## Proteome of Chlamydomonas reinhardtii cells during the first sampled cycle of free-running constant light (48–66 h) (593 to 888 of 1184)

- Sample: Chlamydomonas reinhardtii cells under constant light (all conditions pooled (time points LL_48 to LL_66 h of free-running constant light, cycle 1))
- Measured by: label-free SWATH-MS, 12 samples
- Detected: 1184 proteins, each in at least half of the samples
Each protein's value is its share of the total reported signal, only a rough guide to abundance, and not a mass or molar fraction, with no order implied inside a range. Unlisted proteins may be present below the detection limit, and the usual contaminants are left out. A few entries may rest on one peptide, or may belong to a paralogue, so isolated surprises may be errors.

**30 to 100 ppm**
symbol	protein id	description
182390p	A8HYK1	Leucine zipper transcription factor-like protein 1
ADH1	A8JI07	Dual function alcohol dehydrogenase / acetaldehyde dehydrogenase
APE1	A8JF87	Predicted protein
APE2	A8HN02	Triose phosphate translocator
ARFA1A	A8IL29	Small ARF-related GTPase
ATO1	A8J6J6	Acetyl-CoA acyltransferase
bolA	M1ZMJ6	Morphogenic-related protein
CAG1	A8JHY4	Gamma carbonic anhydrase
CAH3	Q39588	Carbonic anhydrase
CCT8	A8IF08	CCT-theta
CDPK1	A8IPQ9	Calcium-dependent protein kinase 1
CEP2	A8I5R9	Cysteine endopeptidase
CGL28	A8IIL8	RNA binding protein
CGL59	A8J209	Uncharacterized protein
CGL73	A8IKQ9	Uncharacterized protein
CGS1	A8J355	Cystathionine gamma-synthase
ch1	Q39576	Histone H1
CHLD	A8I531	Mg-protoporphyrin IX chelatase
CHLI2	A8IKQ6	Mg-protoporphyrin IX chelatase
CHLM	A8JGJ6	Mg protoporphyrin IX S-adenosyl methionine O-methyl transferase
CHLRE_01g000900v5	A0A2K3E4Q3	Uncharacterized protein
CHLRE_01g004950v5	A8JFZ4	DJ-1/PfpI domain-containing protein
CHLRE_01g005850v5	A0A2K3E513	Corrinoid adenosyltransferase
CHLRE_01g007700v5	A0A2K3E592	CYTOSOL_AP domain-containing protein
CHLRE_01g007774v5	A0A2K3E565	RING-type domain-containing protein
CHLRE_01g011500v5	A0A2K3E5K0	26S proteasome regulatory subunit RPN11
CHLRE_01g012150v5	A0A2K3E5I4	Peptidylprolyl isomerase
CHLRE_01g014000v5	A0A2K3E5T6	Uncharacterized protein
CHLRE_01g014050v5	A0A2K3E5M6	C3H1-type domain-containing protein
CHLRE_01g016900v5	A8HPM8	Uncharacterized protein
CHLRE_01g020918v5	A0A2K3E651	M16C_associated domain-containing protein
CHLRE_01g038950v5	A8HMD5	Selenoprotein F
CHLRE_01g043450v5	A8HMS5	Uncharacterized protein
CHLRE_01g044600v5	A0A2K3E7M7	SMP-LTD domain-containing protein
CHLRE_01g045200v5	A8HMY6	Allene oxide cyclase barrel-like domain-containing protein
CHLRE_01g046652v5	A0A2K3E7P6	tRNA-binding domain-containing protein
CHLRE_01g048750v5	A8HN88	PROP1-like PPR domain-containing protein
CHLRE_01g054500v5	A8JCP5	Proton-translocating NAD(P)(+) transhydrogenase
CHLRE_01g055453v5	A0A2K3E8D8	Acetohydroxy-acid synthase small subunit
CHLRE_02g076250v5	A0A2K3E076	Elongation factor G, chloroplastic
CHLRE_02g093750v5	A0A2K3E1G0	Thioredoxin domain-containing protein
CHLRE_02g098250v5	A8I247	DUF2470 domain-containing protein
CHLRE_02g107300v5	A0A2K3E2N0	4-hydroxy-tetrahydrodipicolinate synthase
CHLRE_02g118900v5	A0A2K3E3H5	Metal-dependent protein hydrolase
CHLRE_02g119900v5	A0A2K3E3Q4	Pept_C1 domain-containing protein
CHLRE_02g143000v5	A0A2K3E3Z9	Glycerol-3-phosphate acyltransferase, chloroplastic
CHLRE_02g145800v5	A0A2K3E3Q0	Malate dehydrogenase
CHLRE_03g160500v5	A8J7C8	Lysine--tRNA ligase
CHLRE_03g177053v5	A0A2K3DXH4	TIP120 domain-containing protein
CHLRE_03g182450v5	A8JH65	Methenyltetrahydrofolate cyclohydrolase
CHLRE_03g189950v5	A0A2K3DY96	STI1 domain-containing protein
CHLRE_03g194200v5	A0A2K3DYL5	Pyruvate dehydrogenase E1 component subunit beta
CHLRE_03g199535v5	A0A2K3DZI3	Low molecular mass early light-induced protein
CHLRE_03g199647v5	A0A2K3DZM1	RNA helicase
CHLRE_04g219950v5	A0A2K3DU90	RRM domain-containing protein
CHLRE_04g221400v5	A8ISV8	Uncharacterized protein
CHLRE_04g225350v5	A0A2K3DUK0	GYF domain-containing protein
CHLRE_05g230850v5	A0A2K3DRY6	Uncharacterized protein
CHLRE_05g232600v5	A0A2K3DRV8	Peptidase_M11 domain-containing protein
CHLRE_05g233950v5	A0A2K3DRS1	CAAD domain-containing protein
CHLRE_05g241637v5	A0A2K3DSI4	Intraflagellar transport protein 46 homolog
CHLRE_05g242300v5	A0A2K3DSI2	Eukaryotic translation initiation factor 3 subunit 7
CHLRE_05g242858v5	A0A2K3DSE3	Uncharacterized protein
CHLRE_05g243050v5	A0A2K3DSC9	Thioredoxin domain-containing protein
CHLRE_06g249250v5	A0A2K3DLU5	Ribonucloprotein
CHLRE_06g249750v5	A0A2K3DLW7	Uncharacterized protein
CHLRE_06g250800v5	A0A2K3DM06	WW domain-containing protein
CHLRE_06g258733v5	A0A2K3DMI3	Pyruvate carboxyltransferase domain-containing protein
CHLRE_06g263300v5	A0A2K3DMT5	Peroxisomal biogenesis factor 11
CHLRE_06g273300v5	A0A2K3DNH7	Threonyl-tRNA synthetase
CHLRE_06g273500v5	A0A2K3DNJ4	Apyrase
CHLRE_06g278087v5	A0A2K3DNT0	DUF7605 domain-containing protein
CHLRE_06g278238v5	A8J8W7	Small EDRK-rich factor-like N-terminal domain-containing protein
CHLRE_06g306601v5	A0A2K3DRC8	Anthranilate synthase
CHLRE_06g307200v5	A8IMV0	Negatively light-regulated protein
CHLRE_07g318750v5	A8I6R4	Phosphoribosylformylglycinamidine cyclo-ligase
CHLRE_07g321800v5	A8I775	Uncharacterized protein
CHLRE_07g323500v5	A0A2K3DJ71	Fes1 domain-containing protein
CHLRE_07g325600v5	A0A2K3DJC9	Glutaredoxin domain-containing protein
CHLRE_07g328400v5	A0A2K3DJP0	RNA binding protein
CHLRE_07g330700v5	A0A2K3DJU2	CFAP91 domain-containing protein
CHLRE_07g332300v5	A0A2K3DJX6	PPDK_N domain-containing protein
CHLRE_07g333150v5	A0A2K3DK07	Uncharacterized protein
CHLRE_07g338451v5	A0A2K3DKE9	Fructose-1,6-bisphosphatase
CHLRE_07g344550v5	A0A2K3DKU5	Phosphoglycerate dehydrogenase
CHLRE_07g344900v5	A0A2K3DKV6	Uncharacterized protein
CHLRE_07g350400v5	A0A2K3DL91	Peptidyl-prolyl cis-trans isomerase
CHLRE_07g351000v5	A0A2K3DLB1	Uncharacterized protein
CHLRE_07g353550v5	A0A2K3DLH8	SUI1 domain-containing protein
CHLRE_07g355600v5	A0A2K3DLM9	Thioredoxin reductase
CHLRE_08g358548v5	A0A2K3DG75	Uncharacterized protein
CHLRE_08g362450v5	A0A2K3DGK5	Alpha-amylase
CHLRE_08g382800v5	A0A2K3DI58	Uncharacterized protein
CHLRE_09g386200v5	A0A2K3DCD9	RNA-editing substrate-binding complex 6 protein domain-containing protein
CHLRE_09g386743v5	A0A2K3DCG7	Methyltranfer_dom domain-containing protein
CHLRE_09g391023v5	A0A2K3DE67	Serine/threonine-protein phosphatase
CHLRE_09g392500v5	A8IZS7	BAR domain-containing protein
CHLRE_09g394547v5	A0A2K3DEF9	CBM20 domain-containing protein
CHLRE_09g396326v5	A0A2K3DEK7	GYF domain-containing protein
CHLRE_09g396800v5	A0A2K3DD56	Uncharacterized protein
CHLRE_09g401515v5	A0A2K3DF08	FAD-binding FR-type domain-containing protein
CHLRE_09g401600v5	A8J1I6	DNA/RNA-binding protein Alba-like domain-containing protein
CHLRE_09g402775v5	A0A2K3DF66	SPX domain-containing protein
CHLRE_09g402950v5	A0A2K3DCP5	Armadillo-like repeats domain-containing protein
CHLRE_09g406050v5	A0A2K3DF88	CTP synthase
CHLRE_09g407016v5	A0A2K3DFB7	cobW domain-containing protein
CHLRE_09g410600v5	A8J4N7	Protein-serine/threonine phosphatase
CHLRE_09g416850v5	A0A2K3DG19	Rhodanese domain-containing protein
CHLRE_09g417200v5	A8J538	Uncharacterized protein
CHLRE_10g425950v5	A0A2K3D9I0	tRNA_edit domain-containing protein
CHLRE_10g433950v5	A8IAW5	Cyanobacterial aminoacyl-tRNA synthetase CAAD domain-containing protein
CHLRE_10g434200v5	A8IAV8	Uncharacterized protein
CHLRE_10g439900v5	A0A2K3DAF7	Uncharacterized protein
CHLRE_10g441200v5	A0A2K3DAI3	HTH La-type RNA-binding domain-containing protein
CHLRE_10g450450v5	A0A2K3DB52	Uncharacterized protein
CHLRE_10g452450v5	A0A2K3DB95	Uncharacterized protein
CHLRE_11g468356v5	A0A2K3D858	NUA/TPR/MLP1-2-like domain-containing protein
CHLRE_11g477100v5	A0A2K3D8F0	Uncharacterized protein
CHLRE_11g477300v5	A0A2K3D8G0	Phosphatase PP2A regulatory subunit A/Splicing factor 3B subunit 1-like HEAT repeat domain-containing protein
CHLRE_12g492851v5	A0A2K3D1W4	Mannan endo-1,4-beta-mannosidase
CHLRE_12g497850v5	A8JGL0	Uncharacterized protein
CHLRE_12g503300v5	A8IJJ8	AIR carboxylase
CHLRE_12g503500v5	A0A2K3D338	Golgi apparatus protein 1
CHLRE_12g508000v5	A0A2K3D2S0	Protein TIC 40, chloroplastic
CHLRE_12g508500v5	A8IKB4	Peptidase M20 dimerisation domain-containing protein
CHLRE_12g511850v5	A0A2K3D2I5	Non-specific serine/threonine protein kinase
CHLRE_12g523300v5	A0A2K3D477	Dolichyl-diphosphooligosaccharide--protein glycosyltransferase subunit 1
CHLRE_12g529950v5	A0A2K3D4R1	MI domain-containing protein
CHLRE_12g531550v5	A0A2K3D4U8	eIF2B_5 domain-containing protein
CHLRE_12g534250v5	A8IVP7	Plastid lipid-associated protein/fibrillin conserved domain-containing protein
CHLRE_12g539100v5	A0A2K3D5D3	RNA helicase
CHLRE_12g549450v5	A0A2K3D692	FAA_hydrolase domain-containing protein
CHLRE_13g565450v5	A0A2K3CZ88	Adenylosuccinate lyase
CHLRE_13g567700v5	A8HRZ9	Histone H2A
CHLRE_13g575900v5	A0A2K3D001	ARS2 domain-containing protein
CHLRE_13g577900v5	A8HTG7	Glycine-rich protein
CHLRE_13g578150v5	A0A2K3D0A3	4-hydroxy-4-methyl-2-oxoglutarate aldolase
CHLRE_13g588700v5	A8HUZ6	Iron-deficiency induced protein
CHLRE_13g603850v5	A0A2K3D1B5	Uncharacterized protein
CHLRE_14g614100v5	A0A2K3CXI7	Dolichyl-diphosphooligosaccharide--protein glycosyltransferase 48 kDa subunit
CHLRE_14g614300v5	A8JAP7	Inosine-5'-monophosphate dehydrogenase
CHLRE_14g626900v5	A0A2K3CYC9	Phosphomannomutase
CHLRE_14g631900v5	A8IUR4	EndoU domain-containing protein
CHLRE_14g632775v5	A0A2K3CYU3	PCI domain-containing protein
CHLRE_16g649350v5	A0A2K3CST8	Uncharacterized protein
CHLRE_16g653350v5	A0A2K3CSZ9	UDP-3-O-acyl-N-acetylglucosamine deacetylase
CHLRE_16g654500v5	A0A2K3CT30	Eukaryotic translation initiation factor 3 subunit F
CHLRE_16g672300v5	A8J3F0	High mobility group protein
CHLRE_16g677500v5	A0A2K3CVA0	Adenylyl-sulfate kinase
CHLRE_16g696000v5	A0A2K3CS95	Uncharacterized protein
CHLRE_17g697350v5	A0A2K3CNP4	Pre-mRNA-splicing factor SPF27
CHLRE_17g697450v5	A0A2K3CNQ0	Eukaryotic translation initiation factor 3 subunit L
CHLRE_17g712300v5	A0A2K3CPR2	Uncharacterized protein
CHLRE_17g721250v5	A0A2K3CQB1	Uncharacterized protein
CHLRE_17g729150v5	A0A2K3CQV3	RRM domain-containing protein
CHLRE_17g729800v5	A0A2K3CQW3	Membrane insertase YidC/Oxa/ALB C-terminal domain-containing protein
CHLRE_18g749447v5	A0A2K3CNJ5	ACT domain-containing protein
CHLRE_24g755497v5	A0A2K3CN34	Uncharacterized protein
CLPR3	A8IH07	ATP-dependent Clp protease proteolytic subunit
CLPR6	A8INX1	ATP-dependent Clp protease proteolytic subunit
COPD1	A8I901	Coatomer subunit delta
COX5C	A8J7H8	Cytochrome c oxidase 11 kD subunit
Cpx1	Q9S7V1	Coproporphyrinogen oxidase
CTR1	Q4U0V9	CTR type copper ion transporter
DIP13	A8J6L2	Deflagellation inducible protein
EIF1A	A8I4H4	Eukaryotic initiation factor
EIF3B	A8IRV6	Eukaryotic translation initiation factor 3 subunit B
EIF3K	A8JHW7	Eukaryotic translation initiation factor 3 subunit K
FAP204	A8I495	Obg-like ATPase 1
FAP265	A8J0Z0	Flagellar associated protein
FAP280	A8I3Q0	Flagellar associated protein, transcriptional coactivator-like protein
FAP35	A8J8I8	Flagellar associated protein
FKB15-1	A8J746	Peptidylprolyl isomerase
FLA14	A8JH45	Dynein light chain
GATC	A0A2K3DGR2	Glutamyl-tRNA(Gln) amidotransferase subunit C, chloroplastic/mitochondrial
GDIC1	A8J146	Guanosine nucleotide diphosphate dissociation inhibitor
GRX6	A8HN52	Glutaredoxin, CGFS type
GSH1	A8IA77	Glutamate--cysteine ligase
HPR1	A8IPI7	Hydroxypyruvate reductase
HSP90C	Q66T67	Heat shock protein 90C
HTB30	A8IR69	Histone H2B
IDS1	A8JEV9	4-hydroxy-3-methylbut-2-enyl diphosphate reductase
IPA1	A8J9Q1	Importin subunit alpha
Lci2	O81648	Low CO2 inducible gene
LEU1L	A8JG03	3-isopropylmalate dehydratase
NUOB4	Q6QIV9	Mitochondrial NADH:ubiquinone oxidoreductase 13 kDa subunit
ODA3	A8IPZ5	Outer dynein arm-docking complex subunit 1
PCN1	A8JHX0	Proliferating cell nuclear antigen
PDI3	A8JBH7	Protein disulfide isomerase
PETF	A8IV40	Ferredoxin
PHB2	A8J633	Prohibitin
POA4	A8HQI6	Proteasome subunit alpha type
Ppx1	Q9ZTA7	Protoporphyrinogen oxidase
PRPL11	A8ICE4	Plastid ribosomal protein L11
PRPL21	A8IP00	Plastid ribosomal protein L21
PRX3	A8HZQ4	Glutaredoxin-dependent peroxiredoxin
PRX5	A8HPG8	Glutaredoxin-dependent peroxiredoxin
PYK1	A8IVR6	Pyruvate kinase
RABA1	A8IRT2	Small rab-related GTPase
RABB1	A8J195	Small rab-related GTPase
RECA	A8I670	Chloroplast RecA recombination protein
RPL35	A8HNX3	Ribosomal protein L35
RPL36a	A8IM74	Ribosomal protein L36a
rps2-2	Q8HUH1	Putative ribosomal protein uS2-like
RPS21	A8IXG3	40S ribosomal protein S21
SAR1	A8JC30	Sar-type small GTPase
SDH1	A8HP06	Succinate dehydrogenase [ubiquinone] flavoprotein subunit, mitochondrial
SDH2	A8HX04	Succinate dehydrogenase [ubiquinone] iron-sulfur subunit, mitochondrial
SEP1	A8IYS5	Septin-like protein
SHKA1	A8J6Q7	Phospho-2-dehydro-3-deoxyheptonate aldolase
SHY1	A8JF96	SURF1-like protein
SKP1	A8IJ79	SKP1-like protein
SPD1	A8JGX0	Spermidine synthase
SQD1	Q763T6	UDP-sulfoquinovose synthase
SUFC	A8ITJ3	Iron-sulfur cluster assembly protein
TEF29	A8JCW1	Uncharacterized protein
TIG1	A8JD56	Peptidylprolyl isomerase
UBA1	A8J1C1	Ubiquitin-activating enzyme E1
UBCX	Q8VZX3	Ubiquitin-conjugating enzyme E2
UBQ2	A8IZZ4	Bi-ubiquitin
ycf3	O20031	Photosystem I assembly protein Ycf3

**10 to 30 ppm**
gene	accession	protein
522875p	D5LAW4	522875p
CGL27	A8HTQ3	Uncharacterized protein
CGL76	A8IWN6	Uncharacterized protein
CHLRE_01g013700v5	A8HPF4	Uncharacterized protein
CHLRE_01g027550v5	A0A2K3E6G3	Cytochrome P450
CHLRE_01g028550v5	A0A2K3E6J5	OTU domain-containing protein
CHLRE_01g044400v5	A8HMW1	Uncharacterized protein
CHLRE_01g049900v5	A0A2K3E7Y7	Uncharacterized protein
CHLRE_02g075400v5	A0A2K3E057	Uncharacterized protein
CHLRE_02g077550v5	A8IA98	Pherophorin domain-containing protein
CHLRE_02g083800v5	A0A2K3E0N9	NAD(P)-bd_dom domain-containing protein
CHLRE_02g086600v5	A8I8N5	Uncharacterized protein
CHLRE_02g103100v5	A8I4J6	Ketoreductase domain-containing protein
CHLRE_02g104350v5	A0A2K3E2I4	Thioredoxin domain-containing protein
CHLRE_03g145647v5	A0A2K3DVC5	Uncharacterized protein
CHLRE_03g172550v5	A0A2K3DX58	Methyltransferase domain-containing protein
CHLRE_03g173000v5	A0A2K3DX66	Uncharacterized protein
CHLRE_03g176500v5	A8IDW9	Uncharacterized protein
CHLRE_03g196900v5	A8IWT7	Uncharacterized protein
CHLRE_04g216600v5	A0A2K3DTA6	AAA domain-containing protein
CHLRE_04g218150v5	A0A2K3DU16	Protein-serine/threonine phosphatase
CHLRE_05g243150v5	A0A2K3DSC4	Translocation and assembly module TamB C-terminal domain-containing protein
CHLRE_05g245950v5	A0A2K3DS62	Dynamin-related GTPase
CHLRE_06g261800v5	A0A2K3DMS7	Arogenate dehydratase
CHLRE_06g273000v5	A8HVN9	Protein kinase C binding protein
CHLRE_06g273550v5	A8HVK7	Uncharacterized protein
CHLRE_06g282000v5	A0A2K3DPQ2	starch synthase
CHLRE_06g310750v5	A0A2K3DRN1	Coatomer subunit gamma
CHLRE_07g320950v5	A0A2K3DJ15	Alfin domain-containing protein
CHLRE_07g325734v5	A0A2K3DJF1	Nucleoside diphosphate kinase
CHLRE_07g327350v5	A0A2K3DJN8	CaMKII_AD domain-containing protein
CHLRE_07g339250v5	A0A2K3DKF3	WH1 domain-containing protein
CHLRE_09g386550v5	A8J1B8	ARF-GAP protein
CHLRE_09g390986v5	A0A2K3DE58	AA_TRNA_LIGASE_II domain-containing protein
CHLRE_09g409850v5	A8J4M0	Uncharacterized protein
CHLRE_09g415800v5	A0A2K3DG12	MI domain-containing protein
CHLRE_10g466000v5	A0A2K3DC94	Cytochrome c oxidase assembly factor 6
CHLRE_11g467590v5	A0A2K3D7D2	Uncharacterized protein
CHLRE_11g467640v5	A8JA22	Uncharacterized protein
CHLRE_12g530850v5	A0A2K3D4T9	Uncharacterized protein
CHLRE_12g533050v5	A0A2K3D4Y7	CP-type G domain-containing protein
CHLRE_13g564250v5	A0A2K3CZ51	Eukaryotic translation initiation factor 3 subunit A
CHLRE_13g568400v5	A0A2K3CZG9	AAA domain-containing protein
CHLRE_13g569350v5	A0A2K3CZN9	Epimerase domain-containing protein
CHLRE_13g575600v5	A0A2K3CZZ2	Uncharacterized protein
CHLRE_13g589450v5	A0A2K3D0Z6	VWFA domain-containing protein
CHLRE_14g626200v5	A0A2K3CYD1	Fe2OG dioxygenase domain-containing protein
CHLRE_14g629550v5	A0A2K3CYK3	THUMP domain-containing protein
CHLRE_14g632000v5	A0A2K3CYR7	GrpE protein homolog
CHLRE_15g641600v5	A0A2K3CWU8	DUF2237 domain-containing protein
CHLRE_16g669650v5	A0A2K3CUA7	Uncharacterized protein
CHLRE_16g670300v5	A0A2K3CUA0	Suppressor of forked domain-containing protein
CHLRE_16g693202v5	A0A2K3CSG3	Assimilatory sulfite reductase (ferredoxin)
CHLRE_17g722750v5	A8J6H7	Uncharacterized protein
CHLRE_19g750847v5	A0A2K3CNG2	PHB domain-containing protein
CHLRE_26g756797v5	A0A2K3CN11	Proteasome subunit beta
CPN10	A8IDN1	Chaperonin 10
CrCDPK1	A8IHF4	Calcium-dependent protein kinase
FAB2	A8IQB8	Plastid acyl-ACP desaturase
FAP115	A8JDK1	Flagellar associated protein
GCSP	A8IVM9	Glycine cleavage system P protein
GSTS1	A8JBA7	Glutathione-S-transferase
HTB23	A8JIN6	Histone H2B
IDH1	A8J6V1	Isocitrate dehydrogenase, NAD-dependent
MSD3	A8J3M8	Superoxide dismutase
MSRA5	A8I1K5	Peptide-methionine (S)-S-oxide reductase
NTR2	A8I208	NADPH dependent thioredoxin reductase
NUO5	Q6V9B3	NADH:ubiquinone oxidoreductase 24 kD subunit
NUOA8	Q6V504	NADH:ubiquinone oxidoreductase 12.5 kDa subunit
NUOB8	Q6V9A9	NADH:ubiquinone oxidoreductase 11 kDa subunit
PCR1	A8J7M2	Pyrroline-5-carboxylate reductase
PRMT2	A8JGX5	Protein arginine N-methyltransferase
psbE	P48268	Cytochrome b559 subunit alpha
RPL37a	A8HY08	Ribosomal protein L37a
TPR6	A8I3Y8	Tetratricopeptide repeat protein, circadian expression